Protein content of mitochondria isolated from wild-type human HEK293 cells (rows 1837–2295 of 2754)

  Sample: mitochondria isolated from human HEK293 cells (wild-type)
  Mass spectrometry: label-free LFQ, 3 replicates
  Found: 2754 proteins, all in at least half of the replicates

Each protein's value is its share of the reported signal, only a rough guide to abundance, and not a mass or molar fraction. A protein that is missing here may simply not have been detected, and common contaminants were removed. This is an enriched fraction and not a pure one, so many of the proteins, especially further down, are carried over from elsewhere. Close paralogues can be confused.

| Gene | Accession | Abundance (ppm) | Found in |
| --- | --- | --- | --- |
| ITPRID2 | P28290 | 36 | 3/3 |
| VKORC1L1 | Q8N0U8 | 36 | 2/3 |
| NHERF1 | O14745 | 36 | 3/3 |
| RNF167 | Q9H6Y7 | 36 | 3/3 |
| ANO6 | Q4KMQ2 | 36 | 3/3 |
| CDV3 | Q9UKY7 | 36 | 3/3 |
| ARMCX3 | Q9UH62 | 36 | 3/3 |
| VMP1 | Q96GC9 | 36 | 2/3 |
| COX19 | Q49B96 | 36 | 3/3 |
| AIDA | Q96BJ3 | 36 | 3/3 |
| THEM6 | Q8WUY1 | 36 | 3/3 |
| SETX | Q7Z333 | 36 | 3/3 |
| MAN1A2 | O60476 | 36 | 3/3 |
| CTNNAL1 | Q9UBT7 | 36 | 3/3 |
| FHL1 | Q13642 | 36 | 3/3 |
| SDF2 | Q99470 | 36 | 3/3 |
| CRELD2 | Q6UXH1 | 36 | 3/3 |
| PARL | Q9H300 | 36 | 3/3 |
| CMPK1 | P30085 | 36 | 3/3 |
| SLC7A2 | P52569 | 36 | 3/3 |
| BAIAP2 | Q9UQB8 | 36 | 3/3 |
| TMX4 | Q9H1E5 | 36 | 3/3 |
| CNOT1 | A5YKK6 | 36 | 3/3 |
| PSMA7 | O14818 | 36 | 3/3 |
| SEL1L | Q9UBV2 | 35 | 3/3 |
| VBP1 | P61758 | 35 | 3/3 |
| SRP68 | Q9UHB9 | 35 | 3/3 |
| MCUB | Q9NWR8 | 35 | 3/3 |
| EIF2S2 | P20042 | 35 | 3/3 |
| CLINT1 | Q14677 | 35 | 3/3 |
| TOR3A | Q9H497 | 35 | 3/3 |
| TUBG1/TUBG2 | P23258 | 35 | 2/3 |
| PALM2AKAP2 | Q9Y2D5 | 35 | 3/3 |
| BTN2A1/BTN2A2 | Q7KYR7 | 35 | 3/3 |
| UFD1 | Q92890 | 35 | 3/3 |
| GEMIN5 | Q8TEQ6 | 35 | 3/3 |
| STXBP1 | P61764 | 35 | 3/3 |
| TIMM10B | Q9Y5J6 | 35 | 3/3 |
| DHX15 | O43143 | 35 | 2/3 |
| VTI1B | Q9UEU0 | 35 | 3/3 |
| TMA7 | Q9Y2S6 | 35 | 2/3 |
| EMC10 | Q5UCC4 | 35 | 2/3 |
| CACNA2D1 | P54289 | 34 | 3/3 |
| REEP4 | Q9H6H4 | 34 | 3/3 |
| EDC3 | Q96F86 | 34 | 3/3 |
| NUP35 | Q8NFH5 | 34 | 2/3 |
| JPT2 | Q9H910 | 34 | 3/3 |
| EIF6 | P56537 | 34 | 3/3 |
| NAGLU | P54802 | 34 | 3/3 |
| GBF1 | Q92538 | 34 | 3/3 |
| ANK3 | Q12955 | 34 | 3/3 |
| MPP2 | Q14168 | 34 | 3/3 |
| PRAF2 | O60831 | 34 | 2/3 |
| STEAP3 | Q658P3 | 34 | 3/3 |
| ENTR1 | Q96C92 | 34 | 3/3 |
| JPH1 | Q9HDC5 | 34 | 3/3 |
| MOSPD2 | Q8NHP6 | 34 | 3/3 |
| KIAA0319L | Q8IZA0 | 34 | 3/3 |
| DNM1L | O00429 | 33 | 3/3 |
| PSEN1 | P49768 | 33 | 3/3 |
| PAG1 | Q9NWQ8 | 33 | 3/3 |
| SLC27A3 | Q5K4L6 | 33 | 3/3 |
| LIG3 | P49916 | 33 | 3/3 |
| ATP6V1H | Q9UI12 | 33 | 3/3 |
| PACSIN2 | Q9UNF0 | 33 | 3/3 |
| RUVBL2 | Q9Y230 | 33 | 2/3 |
| MET | P08581 | 33 | 3/3 |
| TRUB2 | O95900 | 33 | 3/3 |
| LSM14A | Q8ND56 | 33 | 3/3 |
| AP1M1 | Q9BXS5 | 33 | 2/3 |
| HARS1 | P12081 | 33 | 3/3 |
| SLC35E1 | Q96K37 | 33 | 3/3 |
| TMEM209 | Q96SK2 | 33 | 3/3 |
| ABCF2 | Q9UG63 | 33 | 3/3 |
| ACAD11 | Q709F0 | 33 | 3/3 |
| PFDN2 | Q9UHV9 | 33 | 3/3 |
| NCAPD2 | Q15021 | 33 | 3/3 |
| FAM241A | Q8N8J7 | 33 | 3/3 |
| FAS | P25445 | 33 | 3/3 |
| DHRS4/DHRS4L2 | Q9BTZ2 | 33 | 2/3 |
| GIPC1 | O14908 | 33 | 3/3 |
| HRAS | P01112 | 33 | 3/3 |
| GRB2 | P62993 | 33 | 3/3 |
| CAPZA2 | P47755 | 33 | 3/3 |
| OSBPL11 | Q9BXB4 | 33 | 3/3 |
| ATP6V1C1 | P21283 | 32 | 2/3 |
| NEU1 | Q99519 | 32 | 3/3 |
| SF3B1 | O75533 | 32 | 3/3 |
| ARHGEF2 | Q92974 | 32 | 3/3 |
| PFKP | Q01813 | 32 | 2/3 |
| NUP188 | Q5SRE5 | 32 | 3/3 |
| TMEM222 | Q9H0R3 | 32 | 3/3 |
| TMEM106B | Q9NUM4 | 32 | 3/3 |
| FMNL2 | Q96PY5 | 32 | 3/3 |
| CAVIN1 | Q6NZI2 | 32 | 3/3 |
| EDF1 | O60869 | 32 | 2/3 |
| DAZAP1 | Q96EP5 | 32 | 3/3 |
| TXLNA | P40222 | 32 | 3/3 |
| TMEM177 | Q53S58 | 32 | 2/3 |
| ATXN10 | Q9UBB4 | 32 | 3/3 |
| FAM210A | Q96ND0 | 32 | 3/3 |
| MCAM | P43121 | 32 | 3/3 |
| MTERF3 | Q96E29 | 32 | 3/3 |
| ECE1 | P42892 | 32 | 3/3 |
| METTL15 | A6NJ78 | 32 | 3/3 |
| HMGCL | P35914 | 32 | 3/3 |
| UBE2V2/UBE2V1 | Q15819 | 32 | 3/3 |
| RAP2B | P61225 | 32 | 2/3 |
| DGKE | P52429 | 32 | 3/3 |
| TXNDC17 | Q9BRA2 | 31 | 3/3 |
| POGLUT1 | Q8NBL1 | 31 | 3/3 |
| CYBA | P13498 | 31 | 3/3 |
| COL14A1 | Q05707 | 31 | 3/3 |
| NOP56 | O00567 | 31 | 3/3 |
| TPP2 | P29144 | 31 | 2/3 |
| PDLIM5 | Q96HC4 | 31 | 3/3 |
| FUNDC2 | Q9BWH2 | 31 | 2/3 |
| NCAPH | Q15003 | 31 | 3/3 |
| DMD | P11532 | 31 | 3/3 |
| PSMC1 | P62191 | 31 | 3/3 |
| DDAH1 | O94760 | 31 | 3/3 |
| SRP9 | P49458 | 31 | 2/3 |
| PFAS | O15067 | 31 | 3/3 |
| STRN | O43815 | 31 | 3/3 |
| RAVER1 | Q8IY67 | 31 | 3/3 |
| SMIM26 | A0A096LP01 | 31 | 3/3 |
| CLIC4 | Q9Y696 | 31 | 3/3 |
| TBC1D24 | Q9ULP9 | 31 | 3/3 |
| TRUB1 | Q8WWH5 | 31 | 3/3 |
| CDC42BPB | Q9Y5S2 | 31 | 3/3 |
| SPECC1L | Q69YQ0 | 31 | 3/3 |
| PEX19 | P40855 | 30 | 3/3 |
| KPNA6 | O60684 | 30 | 3/3 |
| DGLUCY | Q7Z3D6 | 30 | 3/3 |
| USE1 | Q9NZ43 | 30 | 3/3 |
| PCNT | O95613 | 30 | 3/3 |
| SRC | P12931 | 30 | 3/3 |
| PDSS1 | Q5T2R2 | 30 | 2/3 |
| ERGIC2 | Q96RQ1 | 30 | 2/3 |
| QTRT1 | Q9BXR0 | 30 | 3/3 |
| CDC37 | Q16543 | 30 | 2/3 |
| PIK3CB | P42338 | 30 | 2/3 |
| SEC24B | O95487 | 30 | 3/3 |
| PSPC1 | Q8WXF1 | 29 | 3/3 |
| SNTB1 | Q13884 | 29 | 3/3 |
| PDZD8 | Q8NEN9 | 29 | 3/3 |
| SLC39A10 | Q9ULF5 | 29 | 3/3 |
| WLS | Q5T9L3 | 29 | 3/3 |
| PTPRK | Q15262 | 29 | 3/3 |
| MTRF1L | Q9UGC7 | 29 | 3/3 |
| ERO1B | Q86YB8 | 28 | 3/3 |
| CSE1L | P55060 | 28 | 3/3 |
| STRN4 | Q9NRL3 | 28 | 3/3 |
| KLC1 | Q07866 | 28 | 3/3 |
| EIF3J | O75822 | 28 | 2/3 |
| MAT2A | P31153 | 28 | 3/3 |
| RAB31 | Q13636 | 28 | 3/3 |
| ANLN | Q9NQW6 | 28 | 3/3 |
| GTPBP6 | O43824 | 28 | 2/3 |
| MOV10 | Q9HCE1 | 28 | 3/3 |
| TMEM70 | Q9BUB7 | 28 | 2/3 |
| HNRNPUL1 | Q9BUJ2 | 28 | 3/3 |
| PTDSS1 | P48651 | 28 | 3/3 |
| PDSS2 | Q86YH6 | 28 | 2/3 |
| P3H4 | Q92791 | 28 | 2/3 |
| CUL2 | Q13617 | 28 | 3/3 |
| CLTB | P09497 | 28 | 3/3 |
| GLCE | O94923 | 28 | 3/3 |
| TMEM259 | Q4ZIN3 | 28 | 3/3 |
| ROCK2 | O75116 | 28 | 3/3 |
| PPP2R2A | P63151 | 28 | 2/3 |
| LYRM2 | Q9NU23 | 28 | 3/3 |
| PIEZO1 | Q92508 | 28 | 3/3 |
| SLC25A21 | Q9BQT8 | 28 | 3/3 |
| ARMC10 | Q8N2F6 | 28 | 3/3 |
| RBM14 | Q96PK6 | 27 | 3/3 |
| ADSS2 | P30520 | 27 | 3/3 |
| CCNY | Q8ND76 | 27 | 3/3 |
| MBOAT7 | Q96N66 | 27 | 3/3 |
| EIF5 | P55010 | 27 | 3/3 |
| SRM | P19623 | 27 | 2/3 |
| STK11IP | Q8N1F8 | 27 | 3/3 |
| HMGCS1 | Q01581 | 27 | 3/3 |
| FARP2 | O94887 | 27 | 2/3 |
| YRDC | Q86U90 | 27 | 3/3 |
| SMARCA5 | O60264 | 27 | 3/3 |
| SNX27 | Q96L92 | 27 | 3/3 |
| RFT1 | Q96AA3 | 27 | 3/3 |
| CADM4 | Q8NFZ8 | 27 | 3/3 |
| HTATIP2 | Q9BUP3 | 27 | 3/3 |
| MCM3 | P25205 | 27 | 3/3 |
| AGA | P20933 | 27 | 3/3 |
| PLGRKT | Q9HBL7 | 27 | 2/3 |
| MRM1 | Q6IN84 | 27 | 2/3 |
| TJP2 | Q9UDY2 | 27 | 3/3 |
| SF1 | Q15637 | 27 | 2/3 |
| RBFA | Q8N0V3 | 27 | 2/3 |
| ADPRS | Q9NX46 | 27 | 3/3 |
| PKMYT1 | Q99640 | 27 | 3/3 |
| DOLPP1 | Q86YN1 | 27 | 2/3 |
| NME3 | Q13232 | 27 | 3/3 |
| RNH1 | P13489 | 26 | 3/3 |
| ABHD12 | Q8N2K0 | 26 | 3/3 |
| PAWR | Q96IZ0 | 26 | 3/3 |
| PRPF19 | Q9UMS4 | 26 | 2/3 |
| SNRNP70 | P08621 | 26 | 3/3 |
| SDR39U1 | Q9NRG7 | 26 | 3/3 |
| PNP | P00491 | 26 | 3/3 |
| SNAP47 | Q5SQN1 | 26 | 3/3 |
| GRK6 | P43250 | 26 | 3/3 |
| GABARAPL2 | P60520 | 26 | 3/3 |
| PSMC5 | P62195 | 26 | 3/3 |
| TRAM1 | Q15629 | 26 | 3/3 |
| PPP1CB | P62140 | 26 | 2/3 |
| SMDT1 | Q9H4I9 | 26 | 3/3 |
| RAB12 | Q6IQ22 | 26 | 3/3 |
| BCAP29 | Q9UHQ4 | 26 | 3/3 |
| XPO1 | O14980 | 26 | 3/3 |
| DNAJC2 | Q99543 | 26 | 3/3 |
| PRRC2A | P48634 | 26 | 3/3 |
| TMLHE | Q9NVH6 | 25 | 3/3 |
| PUSL1 | Q8N0Z8 | 25 | 3/3 |
| SSRP1 | Q08945 | 25 | 3/3 |
| STXBP2 | Q15833 | 25 | 3/3 |
| CLUH | O75153 | 25 | 3/3 |
| TENM3 | Q9P273 | 25 | 3/3 |
| SMPDL3B | Q92485 | 25 | 2/3 |
| SEC13 | P55735 | 25 | 2/3 |
| SDCBP | O00560 | 25 | 3/3 |
| SLK | Q9H2G2 | 25 | 3/3 |
| SDC2 | P34741 | 25 | 3/3 |
| THG1L | Q9NWX6 | 25 | 2/3 |
| RRM1 | P23921 | 25 | 3/3 |
| CUL1 | Q13616 | 25 | 3/3 |
| ARCN1 | P48444 | 25 | 3/3 |
| SLC1A4 | P43007 | 25 | 2/3 |
| NIT2 | Q9NQR4 | 25 | 2/3 |
| SF3B2 | Q13435 | 25 | 3/3 |
| XRCC1 | P18887 | 25 | 3/3 |
| GORASP2 | Q9H8Y8 | 25 | 3/3 |
| AP1G1 | O43747 | 25 | 2/3 |
| USP14 | P54578 | 25 | 3/3 |
| SNX2 | O60749 | 25 | 3/3 |
| PLD6 | Q8N2A8 | 25 | 2/3 |
| DENR | O43583 | 25 | 3/3 |
| DYNLT1 | P63172 | 24 | 3/3 |
| GPX8 | Q8TED1 | 24 | 3/3 |
| ATP2C1 | P98194 | 24 | 3/3 |
| OTUB1 | Q96FW1 | 24 | 3/3 |
| ACP2 | P11117 | 24 | 3/3 |
| NUDT9 | Q9BW91 | 24 | 3/3 |
| ANP32E | Q9BTT0 | 24 | 3/3 |
| SUPT16H | Q9Y5B9 | 24 | 2/3 |
| SYAP1 | Q96A49 | 24 | 3/3 |
| WARS1 | P23381 | 24 | 3/3 |
| BCL2L12 | Q9HB09 | 24 | 3/3 |
| TMEM115 | Q12893 | 24 | 3/3 |
| CIRBP | Q14011 | 24 | 3/3 |
| SUOX | P51687 | 24 | 3/3 |
| LYAR | Q9NX58 | 24 | 3/3 |
| USP9X | Q93008 | 24 | 3/3 |
| PITPNB | P48739 | 24 | 3/3 |
| VPS45 | Q9NRW7 | 23 | 3/3 |
| RBBP4 | Q09028 | 23 | 2/3 |
| SLC25A32 | Q9H2D1 | 23 | 3/3 |
| KIF2A | O00139 | 23 | 3/3 |
| MDC1 | Q14676 | 23 | 3/3 |
| GDAP1 | Q8TB36 | 23 | 3/3 |
| CEP55 | Q53EZ4 | 23 | 3/3 |
| PSMD7 | P51665 | 23 | 3/3 |
| TBC1D10B | Q4KMP7 | 23 | 2/3 |
| DIS3 | Q9Y2L1 | 23 | 3/3 |
| IPO7 | O95373 | 23 | 3/3 |
| ITPR1 | Q14643 | 23 | 3/3 |
| ITGA4 | P13612 | 23 | 3/3 |
| ACAD8 | Q9UKU7 | 23 | 3/3 |
| SIRT5 | Q9NXA8 | 23 | 3/3 |
| NOMO1 | Q15155 | 22 | 3/3 |
| FHOD1 | Q9Y613 | 22 | 3/3 |
| MPP1 | Q00013 | 22 | 2/3 |
| EXOC4 | Q96A65 | 22 | 3/3 |
| NIF3L1 | Q9GZT8 | 22 | 3/3 |
| PRKAR1A | P10644 | 22 | 2/3 |
| NISCH | Q9Y2I1 | 22 | 3/3 |
| SF3B3 | Q15393 | 22 | 3/3 |
| HINT3 | Q9NQE9 | 22 | 2/3 |
| KIF4A | O95239 | 22 | 3/3 |
| PPP1R12A | O14974 | 22 | 3/3 |
| FASTKD1 | Q53R41 | 22 | 3/3 |
| MAP1LC3B/MAP1LC3B2/MAP1LC3A | Q9GZQ8 | 22 | 2/3 |
| ANKRD46 | Q86W74 | 22 | 3/3 |
| LRRFIP1 | Q32MZ4 | 22 | 3/3 |
| MTNAP1 | Q9BSJ5 | 22 | 3/3 |
| SLC12A7 | Q9Y666 | 22 | 3/3 |
| DDB1 | Q16531 | 22 | 3/3 |
| ZYX | Q15942 | 22 | 3/3 |
| BAG6 | P46379 | 22 | 3/3 |
| ARPC5 | O15511 | 22 | 2/3 |
| ITM2B | Q9Y287 | 22 | 3/3 |
| PSMA6 | P60900 | 22 | 3/3 |
| CHCHD5 | Q9BSY4 | 22 | 2/3 |
| MTIF3 | Q9H2K0 | 21 | 3/3 |
| CSK | P41240 | 21 | 3/3 |
| PAK2 | Q13177 | 21 | 3/3 |
| EIF3D | O15371 | 21 | 2/3 |
| MTREX | P42285 | 21 | 2/3 |
| HNRNPH3 | P31942 | 21 | 2/3 |
| CAPNS1 | P04632 | 21 | 3/3 |
| NXF1 | Q9UBU9 | 21 | 3/3 |
| CAMK2D | Q13557 | 21 | 3/3 |
| ISYNA1 | Q9NPH2 | 21 | 3/3 |
| AARS1 | P49588 | 21 | 2/3 |
| SELENOF | O60613 | 21 | 2/3 |
| HSPA4L | O95757 | 21 | 3/3 |
| RBM4/RBM4B | Q9BWF3 | 21 | 3/3 |
| RAB33B | Q9H082 | 21 | 3/3 |
| G6PD | P11413 | 21 | 3/3 |
| PTP4A1 | Q93096 | 21 | 2/3 |
| MCL1 | Q07820 | 21 | 2/3 |
| COX20 | Q5RI15 | 21 | 2/3 |
| PLPBP | O94903 | 21 | 3/3 |
| STX10 | O60499 | 21 | 3/3 |
| SNRPC | P09234 | 21 | 2/3 |
| SGTA | O43765 | 21 | 3/3 |
| JAGN1 | Q8N5M9 | 21 | 2/3 |
| SLC16A10 | Q8TF71 | 21 | 2/3 |
| ITGA5 | P08648 | 21 | 3/3 |
| GTPBP4 | Q9BZE4 | 21 | 2/3 |
| ABHD16A | O95870 | 21 | 2/3 |
| ULBP3 | Q9BZM4 | 21 | 3/3 |
| KIRREL1 | Q96J84 | 21 | 3/3 |
| RRP1B | Q14684 | 21 | 3/3 |
| GOLGA3 | Q08378 | 20 | 3/3 |
| YIF1B | Q5BJH7 | 20 | 3/3 |
| BCL2L2/PABPN1 | Q92843 | 20 | 3/3 |
| VTI1A | Q96AJ9 | 20 | 2/3 |
| COL4A1/COL4A5 | P02462 | 20 | 3/3 |
| PSMC3 | P17980 | 20 | 3/3 |
| RPA1 | P27694 | 20 | 3/3 |
| MCTS1 | Q9ULC4 | 20 | 2/3 |
| PIN1 | Q13526 | 20 | 2/3 |
| SELENOS | Q9BQE4 | 20 | 3/3 |
| CSRP1 | P21291 | 20 | 2/3 |
| RAD23B | P54727 | 20 | 2/3 |
| VPS26A | O75436 | 20 | 2/3 |
| TMEM192 | Q8IY95 | 20 | 2/3 |
| MDFIC | Q9P1T7 | 20 | 3/3 |
| DBNL | Q9UJU6 | 20 | 3/3 |
| PALM | O75781 | 20 | 3/3 |
| SPART | Q8N0X7 | 20 | 3/3 |
| CEP43 | O95684 | 20 | 3/3 |
| FXR2 | P51116 | 20 | 3/3 |
| EXOC7 | Q9UPT5 | 20 | 3/3 |
| PDPR | Q8NCN5 | 20 | 2/3 |
| PPP1R9A | Q9ULJ8 | 20 | 2/3 |
| UBE2J1 | Q9Y385 | 20 | 3/3 |
| LPCAT2 | Q7L5N7 | 20 | 2/3 |
| TGOLN2 | O43493 | 19 | 3/3 |
| APC | P25054 | 19 | 3/3 |
| GFER | P55789 | 19 | 3/3 |
| NF2 | P35240 | 19 | 3/3 |
| KIF11 | P52732 | 19 | 3/3 |
| ARL15 | Q9NXU5 | 19 | 2/3 |
| FAM241B | Q96D05 | 19 | 2/3 |
| SDHD | O14521 | 19 | 2/3 |
| SUGT1 | Q9Y2Z0 | 19 | 3/3 |
| CYFIP1 | Q7L576 | 19 | 3/3 |
| CANT1 | Q8WVQ1 | 19 | 2/3 |
| TXNL1 | O43396 | 19 | 3/3 |
| FKBP14 | Q9NWM8 | 19 | 3/3 |
| ADD2 | P35612 | 19 | 3/3 |
| SEC24A | O95486 | 19 | 3/3 |
| TAP1 | Q03518 | 19 | 2/3 |
| H1-10 | Q92522 | 19 | 2/3 |
| TBCB | Q99426 | 19 | 3/3 |
| HDGF | P51858 | 19 | 3/3 |
| ERICH5 | Q6P6B1 | 19 | 3/3 |
| CCDC8 | Q9H0W5 | 19 | 3/3 |
| AGRN | O00468 | 18 | 3/3 |
| BORCS6 | Q96GS4 | 18 | 3/3 |
| COPG2 | Q9UBF2 | 18 | 2/3 |
| SORD | Q00796 | 18 | 2/3 |
| EXTL2 | Q9UBQ6 | 18 | 2/3 |
| COL4A2 | P08572 | 18 | 3/3 |
| FASTKD3 | Q14CZ7 | 18 | 2/3 |
| CUL3 | Q13618 | 18 | 2/3 |
| SRSF7 | Q16629 | 18 | 2/3 |
| PLEKHA7 | Q6IQ23 | 18 | 3/3 |
| PEX11B | O96011 | 18 | 3/3 |
| SVIP | Q8NHG7 | 18 | 2/3 |
| SNRPA1 | P09661 | 18 | 2/3 |
| SLC25A46 | Q96AG3 | 18 | 2/3 |
| MTFR1 | Q15390 | 18 | 2/3 |
| FSTL1 | Q12841 | 18 | 3/3 |
| JPT1 | Q9UK76 | 18 | 3/3 |
| MOB4 | Q9Y3A3 | 18 | 3/3 |
| ACP1 | P24666 | 18 | 2/3 |
| DNAJC8 | O75937 | 18 | 3/3 |
| DPYSL3 | Q14195 | 18 | 3/3 |
| SPNS1 | Q9H2V7 | 18 | 2/3 |
| PMAIP1 | Q13794 | 18 | 2/3 |
| DNAJC9 | Q8WXX5 | 18 | 2/3 |
| EBNA1BP2 | Q99848 | 18 | 3/3 |
| DDX24 | Q9GZR7 | 18 | 3/3 |
| CAST | P20810 | 18 | 3/3 |
| GLOD4 | Q9HC38 | 18 | 2/3 |
| OMA1 | Q96E52 | 18 | 3/3 |
| ITPA | Q9BY32 | 18 | 3/3 |
| CD99L2 | Q8TCZ2 | 18 | 2/3 |
| C2CD5 | Q86YS7 | 18 | 3/3 |
| DYNC1LI2 | O43237 | 18 | 3/3 |
| GPAT4 | Q86UL3 | 18 | 2/3 |
| CHST14 | Q8NCH0 | 17 | 3/3 |
| LYPLAL1 | Q5VWZ2 | 17 | 2/3 |
| SLC39A6 | Q13433 | 17 | 2/3 |
| EFHD1 | Q9BUP0 | 17 | 3/3 |
| HMGN3 | Q15651 | 17 | 2/3 |
| PSMD6 | Q15008 | 17 | 2/3 |
| OVCA2 | Q8WZ82 | 17 | 3/3 |
| LRRC8D | Q7L1W4 | 17 | 3/3 |
| GLRX2 | Q9NS18 | 17 | 3/3 |
| EDEM3 | Q9BZQ6 | 17 | 3/3 |
| MTRES1 | Q9P0P8 | 17 | 2/3 |
| NSFL1C | Q9UNZ2 | 17 | 3/3 |
| TRIP11 | Q15643 | 17 | 2/3 |
| NOSIP | Q9Y314 | 17 | 3/3 |
| PTRHD1 | Q6GMV3 | 17 | 2/3 |
| TPP1 | O14773 | 17 | 2/3 |
| LARP4B | Q92615 | 17 | 3/3 |
| EXOC1 | Q9NV70 | 17 | 3/3 |
| SDC1 | P18827 | 17 | 3/3 |
| TMEM161A | Q9NX61 | 17 | 3/3 |
| SIPA1L3 | O60292 | 17 | 3/3 |
| LRCH2 | Q5VUJ6 | 17 | 2/3 |
| IQGAP2 | Q13576 | 17 | 3/3 |
| UBIAD1 | Q9Y5Z9 | 17 | 2/3 |
| HERC2 | O95714 | 17 | 2/3 |
| DNAJB1 | P25685 | 17 | 3/3 |
| VPS29 | Q9UBQ0 | 17 | 2/3 |
| CDC42EP1 | Q00587 | 17 | 2/3 |
| XPR1 | Q9UBH6 | 17 | 2/3 |
| PTDSS2 | Q9BVG9 | 17 | 3/3 |
| SNRPA | P09012 | 17 | 2/3 |
| FTSJ1 | Q9UET6 | 17 | 3/3 |
| MTERF1 | Q99551 | 17 | 3/3 |
| NOP2 | P46087 | 17 | 3/3 |
| BBC3 | Q9BXH1 | 17 | 3/3 |
| CCNYL1 | Q8N7R7 | 17 | 2/3 |
| MPDZ | O75970 | 17 | 3/3 |
| TRIM4 | Q9C037 | 17 | 2/3 |
| NUP160 | Q12769 | 16 | 2/3 |
| NUDT12 | Q9BQG2 | 16 | 2/3 |
| TRNT1 | Q96Q11 | 16 | 3/3 |
| MT-ND4 | P03905 | 16 | 2/3 |
| SNAP29 | O95721 | 16 | 2/3 |
| NUP42 | O15504 | 16 | 3/3 |
| LGALS8 | O00214 | 16 | 3/3 |
| LRRC8C | Q8TDW0 | 16 | 2/3 |
| CLCN7 | P51798 | 16 | 3/3 |